Culture-supernatant proteins of Mycobacterium smegmatis expressing the Mycobacterium xenopi ESX-5 secretion system

Mycobacterium smegmatis, which has no ESX-5 system of its own, carried a plasmid that constitutively expresses the complete ESX-5 type VII secretion machinery of Mycobacterium xenopi. The plasmid also carries three substrate pairs: EsxM with EsxN, PE19.1 with PPE26.1, and PE19.2 with PPE26.2. Proteins in the filtered culture supernatant were precipitated with trichloroacetic acid and measured with isobaric tags.

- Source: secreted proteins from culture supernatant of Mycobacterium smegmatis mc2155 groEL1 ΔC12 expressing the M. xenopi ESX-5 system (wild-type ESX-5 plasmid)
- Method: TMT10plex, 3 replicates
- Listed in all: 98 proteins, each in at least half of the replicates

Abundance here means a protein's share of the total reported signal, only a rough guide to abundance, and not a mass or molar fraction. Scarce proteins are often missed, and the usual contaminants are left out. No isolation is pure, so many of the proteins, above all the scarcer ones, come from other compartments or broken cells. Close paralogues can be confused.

| gene | accession | protein | share (%) |
| --- | --- | --- | --- |
| P1595_EcsxM | P1595_EcsxM |  | 1.7 |
| MSMEG_2107 | A0QU76 | DUF4185 domain-containing protein | 1.3 |
| P1595_EsxN | P1595_EsxN |  | 0.64 |
| MSMEG_5501 | A0R3K1 | PE-PPE domain-containing protein | 0.59 |
| P1595_PPE26.2 | P1595_PPE26.2 |  | 0.35 |
| MSMEG_3489 | A0QY05 | SGNH hydrolase-type esterase domain-containing protein | 0.35 |
| MSMEG_4360 | A0R0E8 | DUF4185 domain-containing protein | 0.28 |
| MSMEG_6399 | A0R624 | Antigen 85-C | 0.27 |
| MSMEG_1629 | A0QSW8 | Uncharacterized protein | 0.27 |
| MSMEG_5345 | A0R351 | Glycosyl hydrolases family protein 16 | 0.26 |
| MSMEG_2432 | A0QV34 | D-alanyl-D-alanine carboxypeptidase | 0.24 |
| MSMEG_3146 | A0QX23 | Invasin 1 | 0.22 |
| MSMEG_3494 | A0QY10 | Putative secreted protein | 0.21 |
| MSMEG_6815 | A0R782 | Secreted protein | 0.21 |
| MSMEG_6583 | A0R6K6 | Antigen 85-C | 0.21 |
| ripA | A0QX22 | Peptidoglycan endopeptidase RipA | 0.2 |
| MSMEG_6033 | A0R519 | PE-PGRS family protein | 0.2 |
| MSMEG_0233 | A0QP10 | Lipoprotein Lpps | 0.19 |
| MSMEG_5877 | A0R4L5 | Uncharacterized protein | 0.19 |
| MSMEG_2433 | A0QV35 | D-alanyl-D-alanine carboxypeptidase | 0.13 |
| P1595_PPE26 | P1595_PPE26 |  | 0.13 |
| MSMEG_6144 | A0R5C7 | Pe family protein | 0.12 |
| MSMEG_1394 | A0QS92 | Probable conserved transmembrane protein | 0.12 |
| MSMEG_6040 | A0R526 | Secreted protein | 0.11 |
| MSMEG_0210 | A0QNY7 | LprO protein | 0.11 |
| MSMEG_3493 | A0QY09 | Putative secreted protein | 0.11 |
| MSMEG_3528 | A0QY44 | ErfK/YbiS/YcfS/YnhG family protein | 0.11 |
| MSMEG_4745 | A0R1G6 | ErfK/YbiS/YcfS/YnhG family protein | 0.11 |
| MSMEG_5502 | A0R3K2 | Uncharacterized protein | 0.1 |
| MSMEG_6281 | A0R5R2 | N-acetylmuramoyl-L-alanine amidase | 0.099 |
| MSMEG_3543 | A0QY58 | Soluble secreted antigen MPT53 | 0.094 |
| MSMEG_2095 | A0QU66 | Serine esterase, cutinase family protein | 0.093 |
| MSMEG_0635 | A0QQ57 | Putative conserved exported protein | 0.087 |
| MSMEG_3819 | A0QYX2 | Uncharacterized protein | 0.087 |
| MSMEG_4365 | A0R0F2 | DUF4185 domain-containing protein | 0.081 |
| MSMEG_1403 | A0QSA0 | Cutinase superfamily protein | 0.077 |
| MSMEG_6396 | A0R621 | Antigen 85-C | 0.077 |
| MSMEG_5558 | A0R3Q5 | PASTA domain-containing protein | 0.077 |
| MSMEG_0929 | A0QQZ4 | ErfK/YbiS/YcfS/YnhG family protein | 0.075 |
| MSMEG_3202 | A0QX78 | PE-PGRS family protein | 0.074 |
| MSMEG_5741 | A0R486 | DUF218 domain-containing protein | 0.074 |
| MSMEG_3244 | A0QXB8 | Uncharacterized protein | 0.071 |
| MSMEG_1529 | A0QSM3 | Cutinase | 0.071 |
| MSMEG_3680 | A0QYJ5 | PASTA domain-containing protein | 0.068 |
| MSMEG_2983 | A0QWL4 | Secreted protein | 0.067 |
| MSMEG_4353 | A0R0E0 | Uncharacterized protein | 0.067 |
| MSMEG_3545 | A0QY60 | Chitin-binding protein | 0.065 |
| MSMEG_6919 | A0R7H6 | Proline-rich 28 kDa antigen | 0.061 |
| MSMEG_6752 | A0R722 | Glucanase | 0.059 |
| MSMEG_3161 | A0QX38 | DUF4333 domain-containing protein | 0.058 |
| MSMEG_3978 | A0QZC8 | Beta-lactamase | 0.058 |
| MSMEG_1176 | A0QRN0 | PE-PPE domain-containing protein | 0.056 |
| MSMEG_4242 | A0R031 | Transcriptional regulatory protein | 0.056 |
| MSMEG_4734 | A0R1F5 | PE-PPE domain-containing protein | 0.055 |
| MSMEG_5421 | A0R3C3 | Uncharacterized protein | 0.055 |
| hisE | A0QZX2 | Phosphoribosyl-ATP pyrophosphatase | 0.053 |
| MSMEG_6251 | A0R5N2 | PknH-like extracellular domain-containing protein | 0.051 |
| MSMEG_2436 | A0QV38 | UPF0109 protein MSMEG_2436 | 0.046 |
| MSMEG_1042 | A0QRA1 | Intersectin-EH binding protein Ibp1 | 0.045 |
| MSMEG_1150 | A0QRK6 | DUF3298 domain-containing protein | 0.042 |
| MSMEG_3766 | A0QYS2 | Uncharacterized protein | 0.042 |
| MSMEG_0753 | A0QQH1 | DUF4878 domain-containing protein | 0.04 |
| MSMEG_3083 | A0QWW1 | Nucleoside-diphosphate sugar epimerase | 0.04 |
| MSMEG_6726 | A0R6Z6 | ABC transporter, permease protein | 0.037 |
| MSMEG_1237 | A0QRU0 | PASTA domain-containing protein | 0.036 |
| MSMEG_5879 | A0R4L7 | D-alanyl-D-alanine dipeptidase | 0.034 |
| MSMEG_0423 | A0QPJ8 | Secreted protein | 0.034 |
| MSMEG_5899 | A0R4N7 | Virulence factor Mce family protein | 0.026 |
| MSMEG_5617 | A0R3W3 | Immunogenic protein MPT63 | 0.026 |
| MSMEG_0355 | A0QPD0 | SCP domain-containing protein | 0.023 |
| MSMEG_5700 | A0R445 | Secreted protein | 0.02 |
| MSMEG_2655 | A0QVQ4 | LppU protein | 0.019 |
| MSMEG_4784 | A0R1K3 | Secreted protein | 0.019 |
| MSMEG_0200 | A0QNX7 | AAA ATPase containing von Willebrand factor type A (VWA) domain-like protein | 0.018 |
| MSMEG_5989 | A0R4X7 | PPE family protein | 0.017 |
| MSMEG_3171 | A0QX49 | Uncharacterized protein | 0.017 |
| MSMEG_6358 | A0R5Y5 | Mesocentin | 0.016 |
| MSMEG_6100 | A0R583 | Secreted protein | 0.016 |
| MSMEG_0834 | A0QQQ0 | Tuberculin related peptide | 0.014 |
| MSMEG_0479 | A0QPQ4 | 3-keto-disaccharide hydrolase domain-containing protein | 0.014 |
| MSMEG_0466 | A0QPP1 | Metallopeptidase DUF4344 | 0.013 |
| MSMEG_2851 | A0QW83 | Uncharacterized protein | 0.012 |
| MSMEG_4300 | A0R089 | Transcription regulator AmtR | 0.011 |
| MSMEG_3057 | A0QWT5 | ABC-type metal ion transport system, permease component | 0.011 |
| MSMEG_1592 | A0QST3 | Uncharacterized protein | 0.0091 |
| MSMEG_3463 | A0QXX9 | Putative esterase | 0.0089 |
| MSMEG_1900 | A0QTM8 | D-alanyl-D-alanine carboxypeptidase family protein | 0.0088 |
| MSMEG_2861 | A0QW93 | Secreted protein | 0.0088 |
| MSMEG_2756 | A0QVZ9 | DUF7455 domain-containing protein | 0.0084 |
| rpfB | A0R3E0 | Resuscitation-promoting factor RpfB | 0.0073 |
| MSMEG_5988 | A0R4X6 | Uncharacterized protein | 0.0066 |
| MSMEG_6455 | A0R680 | Metallo-beta-lactamase superfamily protein,putative | 0.0056 |
| MSMEG_6923 | A0R7I0 | TIGR03084 family protein | 0.0049 |
| MSMEG_0966 | A0QR30 | Peptidase | 0.0047 |
| MSMEG_0182 | A0QNW0 | Epoxide hydrolase 1 | 0.0042 |
| MSMEG_0472 | A0QPP7 | Putative lipoprotein | 0.0036 |
| MSMEG_0619 | A0QQ42 | Ppe family protein | 0.0032 |
| MSMEG_0613 | A0QQ36 | ER-bound oxygenase mpaB/mpaB'/Rubber oxygenase catalytic domain-containing protein | 0.0016 |

The plasmid-encoded ESX-5 substrates EsxM (listed as EcsxM), EsxN and PPE26.2 rank near the top, alongside a native PE-PPE domain protein. The rest of the top is typical of a mycobacterial secretome: antigen 85 complex mycolyltransferases, cutinase-family esterases and cell-wall remodelling enzymes such as RipA, D-alanyl-D-alanine carboxypeptidases and ErfK/YbiS L,D-transpeptidase-family proteins.